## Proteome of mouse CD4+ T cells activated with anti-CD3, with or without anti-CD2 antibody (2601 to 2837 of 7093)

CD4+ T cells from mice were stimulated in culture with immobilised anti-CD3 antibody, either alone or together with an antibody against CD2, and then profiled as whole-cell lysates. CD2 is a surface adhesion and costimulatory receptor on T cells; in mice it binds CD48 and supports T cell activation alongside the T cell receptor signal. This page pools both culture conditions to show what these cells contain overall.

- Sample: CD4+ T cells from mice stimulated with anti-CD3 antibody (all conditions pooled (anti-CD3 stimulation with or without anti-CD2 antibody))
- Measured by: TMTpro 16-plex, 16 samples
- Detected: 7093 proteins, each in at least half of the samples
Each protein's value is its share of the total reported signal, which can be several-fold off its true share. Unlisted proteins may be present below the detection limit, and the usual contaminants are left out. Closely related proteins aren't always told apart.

gene name,protein id,protein,share (ppm)
Arf5,P84084,ADP-ribosylation factor 5,100
Sash3,Q8K352,SAM and SH3 domain-containing protein 3,100
Plekho2,Q8K124,Pleckstrin homology domain-containing family O member 2,100
Ndufb3,Q9CQZ6,NADH dehydrogenase [ubiquinone] 1 beta subcomplex subunit 3,100
Men1,O88559,Menin,100
Lemd3,Q9WU40,Inner nuclear membrane protein Man1,100
Rheb,Q921J2,GTP-binding protein Rheb,100
H3-3a/H3-5,P84244,Histone H3.3,99
Cyb5b,Q9CQX2,Cytochrome b5 type B,99
Mrpl12,Q9DB15,Large ribosomal subunit protein bL12m,99
Naglu,O88325,Alpha-N-acetylglucosaminidase,99
Adpgk,Q8VDL4,ADP-dependent glucokinase,99
Nufip2,Q5F2E7,FMR1-interacting protein NUFIP2,99
Tma7,Q8K003,Translation machinery-associated protein 7,99
Itk,Q03526,Tyrosine-protein kinase ITK/TSK,99
Gtf2e1,Q9D0D5,General transcription factor IIE subunit 1,99
Tram1,Q91V04,Translocating chain-associated membrane protein 1,99
Gzma,P11032,Granzyme A,99
Aamdc,Q8R0P4,Mth938 domain-containing protein,99
Mrpl58,Q8R035,Large ribosomal subunit protein mL62,99
Gabpb2,P81069,GA-binding protein subunit beta-2,99
Smap2,Q7TN29,Stromal membrane-associated protein 2,99
Ddx55,Q6ZPL9,ATP-dependent RNA helicase DDX55,99
Pitpnb,P53811,Phosphatidylinositol transfer protein beta isoform,99
Uqcrq,Q9CQ69,Cytochrome b-c1 complex subunit 8,99
Mios,Q8VE19,GATOR2 complex protein MIOS,99
Med24,Q99K74,Mediator of RNA polymerase II transcription subunit 24,99
Ralgapa1,Q6GYP7,Ral GTPase-activating protein subunit alpha-1,99
Tbl1x,Q9QXE7,F-box-like/WD repeat-containing protein TBL1X,99
Rgn,Q64374,Regucalcin,98
Tbc1d10a,P58802,TBC1 domain family member 10A,98
Cpox,P36552,"Oxygen-dependent coproporphyrinogen-III oxidase, mitochondrial",98
Ykt6,Q9CQW1,Synaptobrevin homolog YKT6,98
Thumpd3,P97770,tRNA (guanine(6)-N(2))-methyltransferase THUMP3,98
Phf8,Q80TJ7,Histone lysine demethylase PHF8,98
Gtf2e2,Q9D902,General transcription factor IIE subunit 2,98
Rabep1,O35551,Rab GTPase-binding effector protein 1,98
Tubb1,A2AQ07,Tubulin beta-1 chain,98
Alg5,Q9DB25,Dolichyl-phosphate beta-glucosyltransferase,98
Sugp1,Q8CH02,SURP and G-patch domain-containing protein 1,98
Spout1,Q3UHX9,28S rRNA (uridine-N(3))-methyltransferase,98
Slx9,P58468,Ribosome biogenesis protein SLX9 homolog,97
Ahcyl1,Q80SW1,S-adenosylhomocysteine hydrolase-like protein 1,97
Kras,P32883,GTPase KRas,97
Nif3l1,Q9EQ80,NIF3-like protein 1,97
Smad4,P97471,Mothers against decapentaplegic homolog 4,97
Poldip2,Q91VA6,Polymerase delta-interacting protein 2,97
Ppt1,O88531,Palmitoyl-protein thioesterase 1,97
Prkag1,O54950,5'-AMP-activated protein kinase subunit gamma-1,97
Cert1,Q9EQG9,Ceramide transfer protein,97
Uhrf2,Q7TMI3,E3 ubiquitin-protein ligase UHRF2,97
Ppp3ca,P63328,Protein phosphatase 3 catalytic subunit alpha,97
Arhgap27,A2AB59,Rho GTPase-activating protein 27,97
Usp38,Q8BW70,Ubiquitin carboxyl-terminal hydrolase 38,97
Tlk2,O55047,Serine/threonine-protein kinase tousled-like 2,97
Tut7,Q5BLK4,Terminal uridylyltransferase 7,97
Setd3,Q91WC0,Actin-histidine N-methyltransferase,97
Brd1,G5E8P1,Bromodomain-containing protein 1,97
Nop53,Q8BK35,Ribosome biogenesis protein NOP53,97
Nob1,Q8BW10,RNA-binding protein NOB1,97
Irag2,Q60664,"Inositol 1,4,5-triphosphate receptor associated 2",96
Dstn,Q9R0P5,Destrin,96
Ncor2,F8VQL9,Nuclear receptor corepressor 2,96
Ppm1f,Q8CGA0,Protein phosphatase 1F,96
Gid8,Q9D7M1,Glucose-induced degradation protein 8 homolog,96
Ube3c,Q80U95,Ubiquitin-protein ligase E3C,96
Ncapg2,Q6DFV1,Condensin-2 complex subunit G2,96
Trappc12,Q8K2L8,Trafficking protein particle complex subunit 12,96
Chmp2b,Q8BJF9,Charged multivesicular body protein 2b,96
Cyth1,Q9QX11,Cytohesin-1,96
Slmap,Q3URD3,Sarcolemmal membrane-associated protein,96
Mtpn,P62774,Myotrophin,96
Tubgcp3,P58854,Gamma-tubulin complex component 3,96
Mapre2,Q8R001,Microtubule-associated protein RP/EB family member 2,96
Pcmt1,P23506,Protein-L-isoaspartate(D-aspartate) O-methyltransferase,96
Aup1,P70295,Lipid droplet-regulating VLDL assembly factor AUP1,96
Nrf1,Q99K73,Nrf1 protein,96
Naa35,Q6PHQ8,"N-alpha-acetyltransferase 35, NatC auxiliary subunit",96
Wdr77,Q99J09,Methylosome protein WDR77,96
Gmppb,Q8BTZ7,Mannose-1-phosphate guanylyltransferase catalytic subunit beta,96
Scaf4,Q7TSH6,SR-related and CTD-associated factor 4,96
Tbc1d17,Q8BYH7,TBC1 domain family member 17,96
Pus1,Q9WU56,Pseudouridylate synthase 1 homolog,95
Nsdhl,Q9R1J0,"Sterol-4-alpha-carboxylate 3-dehydrogenase, decarboxylating",95
Pdxdc1,Q99K01,Pyridoxal-dependent decarboxylase domain-containing protein 1,95
Prcp,Q7TMR0,Lysosomal Pro-X carboxypeptidase,95
Lsm7,Q9CQQ8,U6 snRNA-associated Sm-like protein LSm7,95
Nol7,Q9D7Z3,U3 small nucleolar RNA-associated protein NOL7,95
Nucks1,Q80XU3,Nuclear ubiquitous casein and cyclin-dependent kinase substrate 1,95
Riox1,Q9JJF3,Ribosomal oxygenase 1,95
Eif3j1/Eif3j2,Q3UGC7,Eukaryotic translation initiation factor 3 subunit J-A,95
Fuca1,Q99LJ1,Tissue alpha-L-fucosidase,95
Acad8,Q9D7B6,"Isobutyryl-CoA dehydrogenase, mitochondrial",95
Ddx56,Q9D0R4,Probable ATP-dependent RNA helicase DDX56,95
Ppil3,Q9D6L8,Peptidyl-prolyl cis-trans isomerase-like 3,95
Elmo2,Q8BHL5,Engulfment and cell motility protein 2,95
Atp5f1d,Q9D3D9,"ATP synthase F(1) complex subunit delta, mitochondrial",95
Hspbap1,Q8BK58,HSPB1-associated protein 1,95
Akna,Q80VW7,Microtubule organization protein AKNA,95
Tsfm,Q9CZR8,"Elongation factor Ts, mitochondrial",95
Vps26b,Q8C0E2,Vacuolar protein sorting-associated protein 26B,95
Nsd2,Q8BVE8,Histone-lysine N-methyltransferase NSD2,95
Yars2,Q8BYL4,"Tyrosine--tRNA ligase, mitochondrial",95
Vsir,Q9D659,V-type immunoglobulin domain-containing suppressor of T-cell activation,95
Ythdf1,P59326,YTH domain-containing family protein 1,95
Pdap1,Q3UHX2,28 kDa heat- and acid-stable phosphoprotein,94
Acsl1,P41216,Long-chain-fatty-acid--CoA ligase 1,94
Smg1,Q8BKX6,Serine/threonine-protein kinase SMG1,94
Ube2l3,P68037,Ubiquitin-conjugating enzyme E2 L3,94
Toe1,Q9D2E2,Target of EGR1 protein 1,94
Sp140,Q6NSQ5,Sp140 nuclear body protein,94
Glrx,Q9QUH0,Glutaredoxin-1,94
Naga,Q9QWR8,Alpha-N-acetylgalactosaminidase,94
Zc3hc1,Q80YV2,Zinc finger C3HC-type protein 1,94
Bacc1,Q9DCT6,BPTF-associated chromatin complex component 1,94
Cds2,Q99L43,Phosphatidate cytidylyltransferase 2,94
Nip7,Q9CXK8,60S ribosome subunit biogenesis protein NIP7 homolog,94
Otulin,Q3UCV8,Ubiquitin thioesterase otulin,94
Znf330,Q922H9,Zinc finger protein 330,93
Atp1b1,P14094,Sodium/potassium-transporting ATPase subunit beta-1,93
Kat7,Q5SVQ0,Histone acetyltransferase KAT7,93
Ankrd13a,Q80UP5,Ankyrin repeat domain-containing protein 13A,93
Nat2,P50295,Arylamine N-acetyltransferase 2,93
Rap2b,P61226,Ras-related protein Rap-2b,93
Vps4a,Q8VEJ9,Vacuolar protein sorting-associated protein 4A,93
Vps25,Q9CQ80,Vacuolar protein-sorting-associated protein 25,93
Pcbd2,Q9CZL5,Pterin-4-alpha-carbinolamine dehydratase 2,93
Ints11,Q9CWS4,Integrator complex subunit 11,93
Cul4a,Q3TCH7,Cullin-4A,93
Usp34,Q6ZQ93,Ubiquitin carboxyl-terminal hydrolase 34,93
Exosc9,Q9JHI7,Exosome complex component RRP45,93
Glrx5,Q80Y14,"Glutaredoxin-related protein 5, mitochondrial",93
Chaf1b,Q9D0N7,Chromatin assembly factor 1 subunit B,93
Zfp41,Q02526,Zinc finger protein 41,92
Ca2,P00920,Carbonic anhydrase 2,92
Snx27,Q3UHD6,Sorting nexin-27,92
Dcaf7,P61963,DDB1- and CUL4-associated factor 7,92
Rnf114,Q9ET26,E3 ubiquitin-protein ligase RNF114,92
Galnt7,Q80VA0,N-acetylgalactosaminyltransferase 7,92
Nceh1,Q8BLF1,Neutral cholesterol ester hydrolase 1,92
Aspscr1,Q8VBT9,Tether containing UBX domain for GLUT4,92
Imp4,Q8VHZ7,U3 small nucleolar ribonucleoprotein protein IMP4,92
Foxp1,P58462,Forkhead box protein P1,92
Gale,Q8R059,UDP-glucose 4-epimerase,92
Maea,Q4VC33,E3 ubiquitin-protein transferase MAEA,92
Ube2c,Q9D1C1,Ubiquitin-conjugating enzyme E2 C,92
Pus10,Q9D3U0,tRNA pseudouridine synthase Pus10,92
Itpa,Q9D892,Inosine triphosphate pyrophosphatase,92
Rnf31,Q924T7,E3 ubiquitin-protein ligase RNF31,92
Dtd1,Q9DD18,D-aminoacyl-tRNA deacylase 1,92
Kmt2d,Q6PDK2,Histone-lysine N-methyltransferase 2D,92
Armt1,A6H630,Damage-control phosphatase ARMT1,91
Rtf2,Q99K95,Replication termination factor 2,91
Washc5,Q8C2E7,WASH complex subunit 5,91
Ap1g2,O88512,AP-1 complex subunit gamma-like 2,91
Tox4,Q8BU11,TOX high mobility group box family member 4,91
Tacc1,Q6Y685,Transforming acidic coiled-coil-containing protein 1,91
Irgm2,A0A140LIF8,Immunity-related GTPase family M protein 2,91
Lypla1,P97823,Acyl-protein thioesterase 1,91
Ggps1,Q9WTN0,Geranylgeranyl pyrophosphate synthase,91
Mlycd,Q99J39,"Malonyl-CoA decarboxylase, mitochondrial",91
Ssr4,Q62186,Translocon-associated protein subunit delta,91
Tpx2,A2APB8,Targeting protein for Xklp2,91
Gcc1,Q9D4H2,GRIP and coiled-coil domain-containing protein 1,91
Acat2,Q8CAY6,"Acetyl-CoA acetyltransferase, cytosolic",91
Brpf1,B2RRD7,Peregrin,91
Atp6v0c,P63082,V-type proton ATPase 16 kDa proteolipid subunit c,91
Ilf2,Q9CXY6,Interleukin enhancer-binding factor 2,91
Mccc2,Q3ULD5,"Methylcrotonoyl-CoA carboxylase beta chain, mitochondrial",90
Nkrf,Q8BY02,NF-kappa-B-repressing factor,90
Phpt1,Q9DAK9,14 kDa phosphohistidine phosphatase,90
Tbrg4,Q91YM4,FAST kinase domain-containing protein 4,90
Ncbp2,Q9CQ49,Nuclear cap-binding protein subunit 2,90
Swi5,Q8K3D3,DNA repair protein SWI5 homolog,90
Ythdf3,Q8BYK6,YTH domain-containing family protein 3,90
Nfx1,B1AY10,Transcriptional repressor NF-X1,90
Ttc39b,Q8BYY4,Tetratricopeptide repeat protein 39B,90
Sptlc1,O35704,Serine palmitoyltransferase 1,90
Abcc1,O35379,Multidrug resistance-associated protein 1,90
Med12,A2AGH6,Mediator of RNA polymerase II transcription subunit 12,90
Trmu,Q9DAT5,Mitochondrial tRNA-specific 2-thiouridylase 1,90
Agpat3,Q9D517,1-acyl-sn-glycerol-3-phosphate acyltransferase gamma,90
Ddx50,Q99MJ9,ATP-dependent RNA helicase DDX50,90
Heatr3,Q8BQM4,HEAT repeat-containing protein 3,89
Galns,Q571E4,N-acetylgalactosamine-6-sulfatase,89
Wdr18,Q4VBE8,WD repeat-containing protein 18,89
Bccip,Q9CWI3,BRCA2 and CDKN1A-interacting protein,89
Gm12185,Q5NCB2,Predicted gene 12185,89
Bphl,Q8R164,Serine hydrolase BPHL,89
Cbx4,O55187,E3 SUMO-protein ligase CBX4,89
Vti1b,O88384,Vesicle transport through interaction with t-SNAREs homolog 1B,89
Trappc11,B2RXC1,Trafficking protein particle complex subunit 11,89
Irf8,P23611,Interferon regulatory factor 8,89
Ndufb9,Q9CQJ8,NADH dehydrogenase [ubiquinone] 1 beta subcomplex subunit 9,89
Srgap2,Q91Z67,SLIT-ROBO Rho GTPase-activating protein 2,89
Ric8a,Q3TIR3,Chaperone Ric-8A,89
Rpl37,Q9D823,Large ribosomal subunit protein eL37,89
Cit,P49025,Citron Rho-interacting kinase,89
Vwf,Q8CIZ8,von Willebrand factor,88
Dcp1a,Q91YD3,mRNA-decapping enzyme 1A,88
Pin1,Q9QUR7,Peptidyl-prolyl cis-trans isomerase NIMA-interacting 1,88
Psmd10,Q9Z2X2,26S proteasome non-ATPase regulatory subunit 10,88
Smarcal1,Q8BJL0,SWI/SNF-related matrix-associated actin-dependent regulator of chromatin subfamily A-like protein 1,88
Ube2o,Q6ZPJ3,(E3-independent) E2 ubiquitin-conjugating enzyme UBE2O,88
Hist2h2aa1/H2ac20/H2aj,Q6GSS7,Histone H2A type 2-A,88
Chaf1a,Q9QWF0,Chromatin assembly factor 1 subunit A,88
Slc1a5,P51912,Neutral amino acid transporter B(0),88
Elac2,Q80Y81,Zinc phosphodiesterase ELAC protein 2,88
Skap2,Q3UND0,Src kinase-associated phosphoprotein 2,88
Oxa1l,Q8BGA9,Mitochondrial inner membrane protein OXA1L,88
Dbr1,Q923B1,Lariat debranching enzyme,88
Prkrip1,Q9CWV6,PRKR-interacting protein 1,88
Cyfip1,Q7TMB8,Cytoplasmic FMR1-interacting protein 1,88
Fam136a,Q9CR98,Protein FAM136A,88
Qki,Q9QYS9,KH domain-containing RNA-binding protein QKI,88
Tmppe,D3Z286,Transmembrane protein with metallophosphoesterase domain,88
Srfbp1,Q9CZ91,Serum response factor-binding protein 1,88
Clptm1l,Q8BXA5,Lipid scramblase CLPTM1L,88
Pgm3,Q9CYR6,Phosphoacetylglucosamine mutase,87
Atp5mf,P56135,"ATP synthase F(0) complex subunit f, mitochondrial",87
Eif2ak2,Q03963,"Interferon-induced, double-stranded RNA-activated protein kinase",87
Ppp4r2,A0A0R4J0U2,"Protein phosphatase 4, regulatory subunit 2",87
Tacc3,Q9JJ11,Transforming acidic coiled-coil-containing protein 3,87
Mpst,Q99J99,3-mercaptopyruvate sulfurtransferase,87
Gnl3l,Q6PGG6,Guanine nucleotide-binding protein-like 3-like protein,87
Tbc1d10b,Q8BHL3,TBC1 domain family member 10B,87
Cd44,P15379,CD44 antigen,87
Lyn,P25911,Tyrosine-protein kinase Lyn,87
Memo1,Q91VH6,Protein MEMO1,87
Tmx1,Q8VBT0,Thioredoxin-related transmembrane protein 1,87
Exoc3,Q6KAR6,Exocyst complex component 3,87
Sra1,Q80VJ2,Steroid receptor RNA activator 1,87
Enoph1,Q8BGB7,Enolase-phosphatase E1,87
Parg,O88622,Poly(ADP-ribose) glycohydrolase,87
Cyria,Q8BHZ0,CYFIP-related Rac1 interactor A,86
Alg2,Q9DBE8,"Alpha-1,3/1,6-mannosyltransferase ALG2",86
Vps50,Q8CI71,Syndetin,86